# Canis lupus Phosphoglycerate mutase (PGAM1)

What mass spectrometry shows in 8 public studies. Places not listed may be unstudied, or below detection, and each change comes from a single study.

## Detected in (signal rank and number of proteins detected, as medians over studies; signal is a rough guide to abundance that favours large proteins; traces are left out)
  mammary tumor  rank 52 of 2000 (1 study)
  endothelial colony-forming cells  rank 130 of 7200 (1 study)
  SI-6 cells (Canis lupus familiaris with Influenza A virus)  rank 130 of 1300 (1 study)
  MDCK cells (Canis lupus familiaris with Influenza A virus)  rank 140 of 1300 (1 study)

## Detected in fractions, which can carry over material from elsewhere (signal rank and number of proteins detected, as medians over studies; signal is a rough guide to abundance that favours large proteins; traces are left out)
  jejunum, mucus  rank 120 of 3500 (1 study)
  distal colon, mucus  rank 130 of 3600 (1 study)
  proximal colon, mucus  rank 140 of 3200 (1 study)
  duodenum, mucus  rank 150 of 3300 (1 study)
  ileum, mucus  rank 150 of 3100 (1 study)
  cecum, mucus  rank 170 of 2700 (1 study)
  MDCK cells, extracellular vesicles  rank 77 of 570 (1 study)
  adipose-derived mesenchymal stem cells, culture medium  rank 94 of 580 (2 studies, 81 to 110)
  dog uterine stromal cells, extracellular vesicles  rank 380 of 2200 (1 study)